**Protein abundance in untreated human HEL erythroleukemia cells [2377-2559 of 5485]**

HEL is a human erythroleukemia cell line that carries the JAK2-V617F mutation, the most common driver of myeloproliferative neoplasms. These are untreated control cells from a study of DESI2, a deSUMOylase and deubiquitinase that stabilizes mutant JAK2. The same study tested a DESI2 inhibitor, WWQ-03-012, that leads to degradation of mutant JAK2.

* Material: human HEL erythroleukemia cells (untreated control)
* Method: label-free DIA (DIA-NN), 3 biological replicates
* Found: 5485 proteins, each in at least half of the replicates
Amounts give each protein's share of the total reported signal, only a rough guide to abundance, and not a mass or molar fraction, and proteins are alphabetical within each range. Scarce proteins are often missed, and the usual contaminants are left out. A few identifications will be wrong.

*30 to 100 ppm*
AARS2 (Alanine--tRNA ligase, mitochondrial); ABHD11 (sn-1-specific diacylglycerol lipase ABHD11); AGPAT1 (1-acyl-sn-glycerol-3-phosphate acyltransferase alpha); AHCYL1 (S-adenosylhomocysteine hydrolase-like protein 1); AK4 (Adenylate kinase 4, mitochondrial); AK6 (Adenylate kinase isoenzyme 6); ANAPC7 (Anaphase-promoting complex subunit 7); AP1G1 (AP-1 complex subunit gamma-1); AP3D1 (AP-3 complex subunit delta-1); ARHGAP17 (Rho GTPase-activating protein 17); ARHGEF6 (Rho guanine nucleotide exchange factor 6); ARMC6 (Armadillo repeat-containing protein 6); ASPH (Aspartyl/asparaginyl beta-hydroxylase); ATAD2 (ATPase family AAA domain-containing protein 2); ATG4B (Cysteine protease ATG4B); ATOX1 (Copper transport protein ATOX1); ATP2B4 (Plasma membrane calcium-transporting ATPase 4); ATP6V1F (V-type proton ATPase subunit F); ATP6V1H (V-type proton ATPase subunit H); BAX (Apoptosis regulator BAX); BCL7C (B-cell CLL/lymphoma 7 protein family member C); BROX (BRO1 domain-containing protein BROX); C11orf54 (Ester hydrolase C11orf54); C8orf33 (UPF0488 protein C8orf33); CCDC12 (Coiled-coil domain-containing protein 12); CD2BP2 (CD2 antigen cytoplasmic tail-binding protein 2); CD58 (Lymphocyte function-associated antigen 3); CEBPZ (CCAAT/enhancer-binding protein zeta); CEP170 (Centrosomal protein of 170 kDa).
CGAS (Cyclic GMP-AMP synthase); CHMP2A (Charged multivesicular body protein 2a); CHTF18 (Chromosome transmission fidelity protein 18 homolog); CLPTM1L (Lipid scramblase CLPTM1L); CLPX (ATP-dependent clpX-like chaperone, mitochondrial); CNOT10 (CCR4-NOT transcription complex subunit 10); COA6 (Cytochrome c oxidase assembly factor 6 homolog); COASY (Bifunctional coenzyme A synthase); COPG2 (Coatomer subunit gamma-2); COQ6 (Ubiquinone biosynthesis monooxygenase COQ6, mitochondrial); CPSF1 (Cleavage and polyadenylation specificity factor subunit 1); CPSF2 (Cleavage and polyadenylation specificity factor subunit 2); CPSF3 (Cleavage and polyadenylation specificity factor subunit 3); CPT2 (Carnitine O-palmitoyltransferase 2, mitochondrial); CRKL (Crk-like protein); CRLF3 (Cytokine receptor-like factor 3); CUL5 (Cullin-5); CUSTOS (Protein CUSTOS); DCUN1D4 (DCN1-like protein 4); DCUN1D5 (DCN1-like protein 5); DDX52 (Probable ATP-dependent RNA helicase DDX52); DDX56 (Probable ATP-dependent RNA helicase DDX56); DNAH17 (Dynein axonemal heavy chain 17); DPM3 (Dolichol-phosphate mannosyltransferase subunit 3); DPY19L1 (Dpy-19 like C-mannosyltransferase 1); EBP (3-beta-hydroxysteroid-Delta(8),Delta(7)-isomerase); EHMT1 (Histone-lysine N-methyltransferase EHMT1); EMC6 (ER membrane protein complex subunit 6); EPHX1 (Epoxide hydrolase 1).
ERGIC1 (Endoplasmic reticulum-Golgi intermediate compartment protein 1); ERI1 (3'-5' exoribonuclease 1); ETV6 (Transcription factor ETV6); EXOSC1 (Exosome complex component CSL4); FECH (Ferrochelatase, mitochondrial); FIP1L1 (Pre-mRNA 3'-end-processing factor FIP1); FXN (Frataxin, mitochondrial); FYB1 (FYN-binding protein 1); GABARAPL2 (Gamma-aminobutyric acid receptor-associated protein-like 2); GAMT (Guanidinoacetate N-methyltransferase); GEMIN2 (Gem-associated protein 2); GMNN (Geminin); GNAQ (Guanine nucleotide-binding protein G(q) subunit alpha); GOSR1 (Golgi SNAP receptor complex member 1); GPAA1 (GPI-anchor transamidase component GPAA1); GTF3C2 (General transcription factor 3C polypeptide 2); HBS1L (HBS1-like protein); HDAC1 (Histone deacetylase 1); HPCAL1 (Hippocalcin-like protein 1); HTATSF1 (17S U2 SnRNP complex component HTATSF1); IMPDH1 (Inosine-5'-monophosphate dehydrogenase 1); IRF2BP1 (Interferon regulatory factor 2-binding protein 1); ISG15 (Ubiquitin-like protein ISG15); IWS1 (Protein IWS1 homolog); JMJD6 (Bifunctional arginine demethylase and lysyl-hydroxylase JMJD6); KGD4 (Alpha-ketoglutarate dehydrogenase component 4); KIF11 (Kinesin-like protein KIF11); KRR1 (KRR1 small subunit processome component homolog); KSR1 (Kinase suppressor of Ras 1).
LHPP (Phospholysine phosphohistidine inorganic pyrophosphate phosphatase); LMCD1 (LIM and cysteine-rich domains protein 1); LRBA (Lipopolysaccharide-responsive and beige-like anchor protein); LSG1 (Large subunit GTPase 1 homolog); MADD (MAP kinase-activating death domain protein); MAK16 (Protein MAK16 homolog); MEMO1 (Protein MEMO1); MGST1 (Microsomal glutathione S-transferase 1); MORF4L1 (Mortality factor 4-like protein 1); MOV10 (Helicase MOV-10); MPHOSPH10 (U3 small nucleolar ribonucleoprotein protein MPP10); MRPL11 (Large ribosomal subunit protein uL11m); MRPL38 (Large ribosomal subunit protein mL38); MRPL40 (Large ribosomal subunit protein mL40); MRPL43 (Large ribosomal subunit protein mL43); MRPL46 (Large ribosomal subunit protein mL46); MRPS23 (Small ribosomal subunit protein mS23); MRPS31 (Small ribosomal subunit protein mS31); MYDGF (Myeloid-derived growth factor); NAA25 (N-alpha-acetyltransferase 25, NatB auxiliary subunit); NDRG2 (Protein NDRG2); NDUFA2 (NADH dehydrogenase [ubiquinone] 1 alpha subcomplex subunit 2); NDUFA3 (NADH dehydrogenase [ubiquinone] 1 alpha subcomplex subunit 3); NDUFAB1 (Acyl carrier protein, mitochondrial); NELFB (Negative elongation factor B); NGDN (Neuroguidin); NIF3L1 (NIF3-like protein 1); NUDCD3 (NudC domain-containing protein 3); NUDT1 (Oxidized purine nucleoside triphosphate hydrolase).
OGT (UDP-N-acetylglucosamine--peptide N-acetylglucosaminyltransferase 110 kDa subunit); PITRM1 (Presequence protease, mitochondrial); PLA2G4A (Cytosolic phospholipase A2); PLS1 (Plastin-1); PLSCR1 (Phospholipid scramblase 1); POLA2 (DNA polymerase alpha subunit B); POLDIP2 (Polymerase delta-interacting protein 2); POLDIP3 (Polymerase delta-interacting protein 3); POR (NADPH--cytochrome P450 reductase); PPP1CB (Serine/threonine-protein phosphatase PP1-beta catalytic subunit); PPP1R9B (Neurabin-2); PPP4R3A (Serine/threonine-protein phosphatase 4 regulatory subunit 3A); PPP6R1 (Serine/threonine-protein phosphatase 6 regulatory subunit 1); PRC1 (Protein regulator of cytokinesis 1); PRKACA (cAMP-dependent protein kinase catalytic subunit alpha); PRKAG1 (5'-AMP-activated protein kinase subunit gamma-1); PSEN2 (Presenilin-2); PSMD10 (26S proteasome non-ATPase regulatory subunit 10); PSMF1 (Proteasome inhibitor PI31 subunit); PTMS (Parathymosin); PTTG1IP (Pituitary tumor-transforming gene 1 protein-interacting protein); RABGGTB (Geranylgeranyl transferase type-2 subunit beta); RBBP6 (E3 ubiquitin-protein ligase RBBP6); RBM5 (RNA-binding protein 5); RBM7 (RNA-binding protein 7); RDH13 (Retinol dehydrogenase 13); RFC1 (Replication factor C subunit 1); RILP (Rab-interacting lysosomal protein); RPAP3 (RNA polymerase II-associated protein 3).
SELENOF (Selenoprotein F); SELENOH (Selenoprotein H); SELPLG (P-selectin glycoprotein ligand 1); SH3BGRL2 (SH3 domain-binding glutamic acid-rich-like protein 2); SLBP (Histone RNA hairpin-binding protein); SLC25A20 (Mitochondrial carnitine/acylcarnitine carrier protein); SLC25A22 (Mitochondrial glutamate carrier 1); SMARCD1 (SWI/SNF-related matrix-associated actin-dependent regulator of chromatin subfamily D member 1); SNX1 (Sorting nexin-1); SPG21 (Maspardin); SQLE (Squalene monooxygenase); SQSTM1 (Sequestosome-1); STAG2 (Cohesin subunit SA-2); STEAP3 (Metalloreductase STEAP3); STK3 (Serine/threonine-protein kinase 3); SUMF2 (Inactive C-alpha-formylglycine-generating enzyme 2); SURF6 (Surfeit locus protein 6); TDP2 (Tyrosyl-DNA phosphodiesterase 2); TFB2M (Dimethyladenosine transferase 2, mitochondrial); THNSL1 (Threonine synthase-like 1); THY1 (Thy-1 membrane glycoprotein); TIMM29 (Mitochondrial import inner membrane translocase subunit Tim29); TMX3 (Protein disulfide-isomerase TMX3); TOMM34 (Mitochondrial import receptor subunit TOM34); TPP1 (Tripeptidyl-peptidase 1); TRIM41 (E3 ubiquitin-protein ligase TRIM41); TSC22D4 (TSC22 domain family protein 4); TSSC4 (U5 small nuclear ribonucleoprotein TSSC4); UBA6 (Ubiquitin-like modifier-activating enzyme 6).
UBLCP1 (Ubiquitin-like domain-containing CTD phosphatase 1); WASHC2A (WASH complex subunit 2A); WDR46 (WD repeat-containing protein 46); WTAP (Pre-mRNA-splicing regulator WTAP); XPO4 (Exportin-4); ZC3HAV1L (Zinc finger CCCH-type antiviral protein 1-like); ZNF638 (Zinc finger protein 638); ZW10 (Centromere/kinetochore protein zw10 homolog); ZWILCH (Protein zwilch homolog).